== Synaptic membrane proteome of the male mouse hippocampus (rows 1–362 of 2897) ==

Synaptic junction membranes were prepared from the hippocampus of 6-week-old male C57BL/6J mice. The method used hypotonic lysis and sucrose step-gradient ultracentrifugation, and each sample pooled tissue from several animals. Proteins were quantified by label-free data-independent mass spectrometry, with molar amounts estimated from the three most intense peptides.

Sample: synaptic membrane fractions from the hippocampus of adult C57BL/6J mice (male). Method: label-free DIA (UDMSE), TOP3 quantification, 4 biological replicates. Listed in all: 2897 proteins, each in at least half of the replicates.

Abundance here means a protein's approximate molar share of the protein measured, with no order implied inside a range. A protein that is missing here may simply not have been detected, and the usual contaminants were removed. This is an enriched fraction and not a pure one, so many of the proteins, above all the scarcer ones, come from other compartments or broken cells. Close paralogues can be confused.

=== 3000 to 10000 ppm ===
Aco2: annotated in: mitochondrion; Actb: annotated in: cytoplasm and cytoskeleton; Aldoa: annotated in: cytoplasm and myofibril; Atp1a3: annotated in: cell membrane; Atp1b1: annotated in: cell membrane and apical cell membrane; Atp5f1a: annotated in: mitochondrion and cell membrane; Atp5f1b: annotated in: mitochondrion; Atp5f1c: annotated in: mitochondrion; Basp1: annotated in: cell membrane and cell projection; Camk2a: annotated in: cytoplasm and synapse; Gnao1: annotated in: cell membrane and membrane; Ina; Mbp: annotated in: myelin membrane and cytoplasm; Mdh2: annotated in: mitochondrion; Nefl: annotated in: cell projection and axon; Nefm: annotated in: cytoplasm and cytoskeleton; Plp1: annotated in: cell membrane and myelin membrane; Slc1a2: annotated in: cell membrane; Slc25a4: annotated in: mitochondrion and membrane; Sptan1: annotated in: cytoplasm and cytoskeleton; Sptbn1: annotated in: cytoplasm and cytoskeleton; Stxbp1: annotated in: cytoplasm and cytosol; Uqcrc1: annotated in: mitochondrion.

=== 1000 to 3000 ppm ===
Acat1: annotated in: mitochondrion; Acta1: annotated in: cytoplasm and cytoskeleton; Actn1: annotated in: cytoplasm and cytoskeleton; Add1: annotated in: cytoplasm and cytoskeleton; Ahcyl1: annotated in: endoplasmic reticulum and cytoplasm; Akap9: annotated in: Golgi and cytoplasm; Aldoc; Ank2: annotated in: cytoplasm and cytoskeleton; Anks1b: annotated in: cytoplasm and nucleus; Ap2a2: annotated in: cell membrane and membrane; Atp1a1: annotated in: cell membrane and basolateral cell membrane; Atp1a2: annotated in: membrane and cell membrane; Atp1b2: annotated in: cell membrane; Atp2a2: annotated in: endoplasmic reticulum and sarcoplasmic reticulum membrane; Atp2b1: annotated in: cell membrane and basolateral cell membrane; Atp2b2: annotated in: cell membrane and apical cell membrane; Atp2b4: annotated in: membrane and cell projection; Atp5f1d: annotated in: mitochondrion; Atp5mg: annotated in: mitochondrion; Atp5pb: annotated in: mitochondrion; Atp5pd: annotated in: mitochondrion; Atp5po: annotated in: mitochondrion; Atp6v0a1: annotated in: cytoplasmic vesicle and clathrin-coated vesicle membrane; Atp6v0d1: annotated in: membrane and lysosome; Atp6v1a: annotated in: cytoplasm and cytosol.
Atp6v1b2: annotated in: apical cell membrane and melanosome; Atp6v1c1: annotated in: cytoplasmic vesicle and secretory vesicle; Atp6v1e1: annotated in: apical cell membrane and cytoplasmic vesicle; Atp6v1h: annotated in: cytoplasmic vesicle and clathrin-coated vesicle membrane; Baiap2: annotated in: cytoplasm and membrane; Bsn: annotated in: cytoplasm and presynaptic active zone; Cacna2d1: annotated in: membrane and cell membrane; Cadm3: annotated in: cell membrane and cell junction; Calm1: annotated in: cytoplasm and cytoskeleton; Calr: annotated in: endoplasmic reticulum and cytoplasm; Camk2b: annotated in: cytoplasm and cytoskeleton; Camk2d: annotated in: cell membrane and sarcolemma; Camk2g: annotated in: sarcoplasmic reticulum membrane; Canx: annotated in: endoplasmic reticulum and mitochondrion; Capza2; Ccar1: annotated in: cytoplasm and perinuclear region; Cend1: annotated in: membrane; Cftr: annotated in: apical cell membrane and early endosome membrane; Ckb: annotated in: cytoplasm and cytosol; Ckmt1: annotated in: mitochondrion; Cltc: annotated in: cytoplasmic vesicle membrane and membrane; Cnp: annotated in: membrane and melanosome; Cntn1: annotated in: cell membrane; Cox4i1: annotated in: mitochondrion; Cox5a: annotated in: mitochondrion.
Cox5b: annotated in: mitochondrion; Cox6c: annotated in: mitochondrion; Cs: annotated in: mitochondrion; Ctnna2: annotated in: cell membrane and cytoplasm; Ctnnb1: annotated in: cytoplasm and nucleus; Ctnnd2: annotated in: nucleus and cell junction; Cyc1: annotated in: mitochondrion; Cycs: annotated in: mitochondrion; Dlat: annotated in: mitochondrion; Dld: annotated in: mitochondrion and nucleus; Dlg4: annotated in: cell membrane and postsynaptic density; Dlst: annotated in: mitochondrion and nucleus; Dnm1: annotated in: cell membrane and membrane; Dpp6: annotated in: cell membrane; Dpysl2: annotated in: cytoplasm and cytosol; Eef1a1: annotated in: cytoplasm and nucleus; Eno1: annotated in: cytoplasm and cell membrane; Eno2: annotated in: cytoplasm and cell membrane; Ep300: annotated in: cytoplasm and nucleus; Epb41l3: annotated in: cytoplasm and cytoskeleton; Epha4: annotated in: cell membrane and cell projection; Erc2: annotated in: cytoplasm and synapse; Fh: annotated in: mitochondrion and cytoplasm; Fsip2; Gap43: annotated in: cell membrane and cell projection.
Gapdh: annotated in: cytoplasm and cytosol; Gdi1: annotated in: cytoplasm and Golgi; Gfap: annotated in: cytoplasm; Gja1: annotated in: cell membrane and cell junction; Glrx5: annotated in: mitochondrion; Gls: annotated in: mitochondrion and cytoplasm; Glud1: annotated in: mitochondrion and endoplasmic reticulum; Glul: annotated in: cytoplasm and cytosol; Gnai1: annotated in: nucleus and cytoplasm; Gnai2: annotated in: cytoplasm and cytoskeleton; Gnaq: annotated in: cell membrane and Golgi; Gnaz: annotated in: membrane; Gnb1; Gnb2: annotated in: cytoplasm and perinuclear region; Gng2: annotated in: cell membrane; Got2: annotated in: mitochondrion and cell membrane; Gpd2: annotated in: mitochondrion; Gpm6a: annotated in: cell membrane and cell projection; Gpm6b: annotated in: membrane and cell membrane; Gria2: annotated in: cell membrane and postsynaptic cell membrane; Grin2b: annotated in: cell membrane and postsynaptic cell membrane; H2bc4: annotated in: nucleus and chromosome; H4c1: annotated in: nucleus and chromosome; Hepacam: annotated in: cytoplasm and cell membrane; Hk1: annotated in: mitochondrion and cytoplasm.
Hspa12a: annotated in: cytoplasm and nucleus; Hspa5: annotated in: endoplasmic reticulum and melanosome; Hspa8: annotated in: cytoplasm and melanosome; Hspa9: annotated in: mitochondrion and nucleus; Hspd1: annotated in: mitochondrion; Icam5: annotated in: membrane; Idh3a: annotated in: mitochondrion; Idh3g: annotated in: mitochondrion; Immt: annotated in: mitochondrion; Iqsec1: annotated in: cytoplasm and nucleus; L1cam: annotated in: cell membrane and cell projection; Lama2: annotated in: secreted and extracellular space; Letm1: annotated in: mitochondrion; Lmnb1: annotated in: nucleus; Lnpep: annotated in: cell membrane and endomembrane system; Lsamp: annotated in: cell membrane; Ly6h: annotated in: cell membrane; Map1a: annotated in: cytoplasm and cytoskeleton; Map1b: annotated in: cytoplasm and cytoskeleton; Map2: annotated in: cytoplasm and cytoskeleton; Map6: annotated in: cytoplasm and cytoskeleton; Mapt: annotated in: cytoplasm and cytosol; Mdh1: annotated in: cytoplasm and cytosol; Mtch2: annotated in: mitochondrion; Mtco2: annotated in: mitochondrion.
Napb: annotated in: membrane; Ncam1: annotated in: cell membrane; Nckap1: annotated in: cell membrane and cell projection; Ndufa7: annotated in: mitochondrion; Ndufa9: annotated in: mitochondrion; Ndufb8: annotated in: mitochondrion; Ndufc2: annotated in: mitochondrion; Ndufs1: annotated in: mitochondrion; Ndufs2: annotated in: mitochondrion; Ndufs3: annotated in: mitochondrion; Ndufs8: annotated in: mitochondrion; Ndufv1: annotated in: mitochondrion; Ndufv2: annotated in: mitochondrion; Nefh: annotated in: cytoplasm and cytoskeleton; Negr1: annotated in: cell membrane; Nfasc: annotated in: cell membrane; Nptn: annotated in: cell membrane and postsynaptic density; Nsf: annotated in: cytoplasm; Ntm: annotated in: cell membrane; Obscn: annotated in: cytoplasm and myofibril; Ogdh: annotated in: mitochondrion and nucleus; Opa1: annotated in: mitochondrion; Oxct1: annotated in: mitochondrion; Pclo: annotated in: presynaptic active zone; Pdha1: annotated in: mitochondrion.
Pdhb: annotated in: mitochondrion; Pdhx: annotated in: mitochondrion; Pdia3: annotated in: endoplasmic reticulum and melanosome; Pgk1: annotated in: cytoplasm and cytosol; Phb1: annotated in: mitochondrion and nucleus; Phb2: annotated in: mitochondrion and cytoplasm; Pi4ka: annotated in: cytoplasm and cell membrane; Pkm: annotated in: cytoplasm and nucleus; Plec: annotated in: cytoplasm and cytoskeleton; Ppp2r1a: annotated in: cytoplasm and nucleus; Prkcg: annotated in: cytoplasm and perinuclear region; Prrt2: annotated in: cell membrane and presynaptic cell membrane; Psap: annotated in: secreted and lysosome; Ptprz1: annotated in: cell membrane and secreted; Rab10: annotated in: cytoplasmic vesicle membrane and Golgi; Rab2a: annotated in: endoplasmic reticulum and melanosome; Rab3a: annotated in: cytoplasm and cytosol; Rab7a: annotated in: cytoplasmic vesicle and phagosome membrane; Rac1: annotated in: cell membrane and melanosome; Rala: annotated in: cell membrane and cleavage furrow; Rhob: annotated in: late endosome membrane and cell membrane; Rtn1: annotated in: endoplasmic reticulum and Golgi; Rtn3: annotated in: endoplasmic reticulum and Golgi; Rtn4: annotated in: endoplasmic reticulum and cell membrane; Sdha: annotated in: mitochondrion.
Septin3: annotated in: cytoplasm and cytoskeleton; Septin5: annotated in: cytoplasm and cytoskeleton; Septin7: annotated in: cytoplasm and chromosome; Septin8: annotated in: cytoplasm and cytoskeleton; Sfxn1: annotated in: mitochondrion; Sfxn3: annotated in: mitochondrion; Sh3gl2: annotated in: cytoplasm and membrane; Sirpa: annotated in: membrane; Slc12a5: annotated in: cell membrane and cell projection; Slc17a7: annotated in: cytoplasmic vesicle and secretory vesicle; Slc1a3: annotated in: cell membrane; Slc25a11: annotated in: mitochondrion; Slc25a12: annotated in: mitochondrion; Slc25a22: annotated in: mitochondrion; Slc25a3: annotated in: mitochondrion; Slc25a5: annotated in: mitochondrion and membrane; Slc3a2: annotated in: apical cell membrane and cell membrane; Slc8a2: annotated in: cell membrane and basolateral cell membrane; Smpd3: annotated in: Golgi and cell membrane; Snap25: annotated in: cytoplasm and perinuclear region; Srcin1: annotated in: cytoplasm and cytoskeleton; Stx1b: annotated in: membrane; Sucla2: annotated in: mitochondrion; Suclg1: annotated in: mitochondrion; Sv2a: annotated in: presynapse and cytoplasmic vesicle.
Syn1: annotated in: synapse and Golgi; Syn2: annotated in: synapse; Syne1: annotated in: nucleus and cytoplasm; Syngap1: annotated in: membrane and synapse; Synpo: annotated in: cytoplasm and cytoskeleton; Syt1: annotated in: cytoplasmic vesicle and secretory vesicle membrane; Thy1: annotated in: cell membrane; Tnr: annotated in: secreted and extracellular space; Tomm20: annotated in: mitochondrion; Tomm70: annotated in: mitochondrion; Tppp: annotated in: Golgi and cytoplasm; Trim9: annotated in: cytoplasm and cell projection; Tuba1a: annotated in: cytoplasm and cytoskeleton; Tuba4a: annotated in: cytoplasm and cytoskeleton; Tubb2a: annotated in: cytoplasm and cytoskeleton; Tubb2b: annotated in: cytoplasm and cytoskeleton; Tubb3: annotated in: cytoplasm and cytoskeleton; Tubb4a: annotated in: cytoplasm and cytoskeleton; Tubb4b: annotated in: cytoplasm and cytoskeleton; Tubb5: annotated in: cytoplasm and cytoskeleton; Tubgcp2: annotated in: cytoplasm and cytoskeleton; Tufm: annotated in: mitochondrion; Uchl1: annotated in: cytoplasm and endoplasmic reticulum; Uqcrc2: annotated in: mitochondrion; Uqcrfs1: annotated in: mitochondrion.
Uqcrh: annotated in: mitochondrion; Vdac1: annotated in: mitochondrion and cell membrane; Vdac2: annotated in: mitochondrion and membrane; Vdac3: annotated in: mitochondrion and membrane; Xirp2: annotated in: cell junction; Ywhae: annotated in: nucleus and cytoplasm; Ywhaz: annotated in: cytoplasm and melanosome.

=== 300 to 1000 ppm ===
Abcb8: annotated in: mitochondrion; Ablim2: annotated in: cytoplasm; Actr2: annotated in: cytoplasm and cytoskeleton; Actr3: annotated in: cytoplasm and cytoskeleton; Adam22: annotated in: cell membrane and cell projection; Add2: annotated in: cytoplasm and cytoskeleton; Akap5: annotated in: postsynaptic recycling endosome membrane and cell projection; Alb: annotated in: secreted; Alcam: annotated in: cell membrane and cell projection; Aldh5a1: annotated in: mitochondrion; Ank3: annotated in: cytoplasm and cytoskeleton; Ap2a1: annotated in: cell membrane and membrane; Ap2b1: annotated in: cell membrane and membrane; Ap2m1: annotated in: cell membrane and membrane; Arvcf: annotated in: cell junction and adherens junction; Atad1: annotated in: mitochondrion and peroxisome; Atp5f1e: annotated in: mitochondrion; Atp6v1d: annotated in: membrane and cytoplasmic vesicle; Bsg: annotated in: cell membrane and photoreceptor inner segment; Cadm2: annotated in: cell membrane and synapse; Camsap2: annotated in: cytoplasm and cytoskeleton; Capzb: annotated in: cytoplasm and cytoskeleton; Cdh2: annotated in: cell membrane and sarcolemma.
Chchd3: annotated in: mitochondrion and cytoplasm; Chd7: annotated in: nucleus; Cisd1: annotated in: mitochondrion; Cnksr2: annotated in: cytoplasm and membrane; Cpox: annotated in: mitochondrion; Crmp1: annotated in: cytoplasm and cytoskeleton; Csrp1: annotated in: nucleus; Dlg2: annotated in: cell membrane and postsynaptic density; Dlgap1: annotated in: cell membrane and postsynaptic density; Dnah3: annotated in: cytoplasm and cytoskeleton; Dpysl3: annotated in: cytoplasm and cell projection; Dpysl4: annotated in: cytoplasm; Dpysl5: annotated in: cytoplasm; Dync1h1: annotated in: cytoplasm and cytoskeleton; Epb41l1: annotated in: cytoplasm and cytoskeleton; Farp1: annotated in: cell membrane and synapse; Fkbp8: annotated in: mitochondrion; Gatd3: annotated in: mitochondrion; Gng12: annotated in: cell membrane; Gng13: annotated in: cell membrane; Grm3: annotated in: cell membrane; Hadha: annotated in: mitochondrion; Hsp90aa1: annotated in: nucleus and cytoplasm.
Hsp90ab1: annotated in: cytoplasm and melanosome; Hsp90b1: annotated in: endoplasmic reticulum and sarcoplasmic reticulum lumen; Iqsec2: annotated in: cytoplasm; Lasp1: annotated in: cytoplasm and cell cortex; Ldhb: annotated in: cytoplasm and mitochondrion; Lrrc7: annotated in: cytoplasm and postsynaptic density; Macf1: annotated in: cytoplasm and cytoskeleton; Med12: annotated in: nucleus; Mff: annotated in: mitochondrion and peroxisome; Mpp2: annotated in: cell projection and dendrite; Mtarc2: annotated in: mitochondrion and peroxisome; Mtnd4: annotated in: mitochondrion; Myo5a; Myo7a: annotated in: cytoplasm and cell cortex; Ndrg2: annotated in: cytoplasm and perinuclear region; Ndufa4: annotated in: mitochondrion; Ndufa8: annotated in: mitochondrion; Ndufb11: annotated in: mitochondrion; Ndufb4: annotated in: mitochondrion; Nrcam: annotated in: cell membrane and cell projection; Pacsin1: annotated in: cytoplasm and cell projection; Palm: annotated in: cell membrane and cell projection; Plcb1: annotated in: nucleus and cytoplasm.
Ppp2r2a; Prdx3: annotated in: mitochondrion and cytoplasm; Prickle2: annotated in: nucleus; Prnp: annotated in: cell membrane and Golgi; Qrsl1: annotated in: mitochondrion; Rab12: annotated in: recycling endosome membrane and lysosome; Rab14: annotated in: recycling endosome and early endosome membrane; Rab1a: annotated in: Golgi and endoplasmic reticulum; Rap2b: annotated in: recycling endosome membrane; Rgs8: annotated in: cell membrane and membrane; Rnf213: annotated in: cytoplasm and cytosol; Ryr1: annotated in: sarcoplasmic reticulum membrane; Scn2b: annotated in: cell membrane and cell projection; Septin11: annotated in: cytoplasm and cytoskeleton; Shank1: annotated in: cytoplasm and synapse; Shank2: annotated in: apical cell membrane and cytoplasm; Shank3: annotated in: cytoplasm and synapse; Skp1; Slc2a3: annotated in: cell membrane and perikaryon; Slc8a1: annotated in: cell membrane; Snap47: annotated in: endomembrane system and cytoplasm; Snca: annotated in: cytoplasm and membrane; Sod1: annotated in: cytoplasm and nucleus.
Stx1a: annotated in: cytoplasmic vesicle and secretory vesicle; Sv2b: annotated in: cytoplasmic vesicle and secretory vesicle; Syngr1: annotated in: cytoplasmic vesicle and secretory vesicle; Syngr3: annotated in: cytoplasmic vesicle and secretory vesicle; Tasor2; Tkt; Tmod2: annotated in: cytoplasm and cytoskeleton; Trappc14: annotated in: cytoplasm and cytoskeleton; Uba1: annotated in: cytoplasm and mitochondrion; Vapa: annotated in: endoplasmic reticulum and cell membrane; Vapb: annotated in: endoplasmic reticulum; Ywhag: annotated in: cytoplasm and cytosol; Ywhah: annotated in: cytoplasm; Zfhx4: annotated in: nucleus; Zzef1.

The Na+/K+-ATPase alpha-3 subunit, CaMKII alpha, Stxbp1 and the synapsins are among the most abundant proteins, in line with a synapse-enriched membrane fraction. Neurofilament light and medium chains and alpha-internexin rank high, showing that axonal cytoskeleton is carried along. Myelin proteins Mbp, Plp1 and Cnp are also prominent.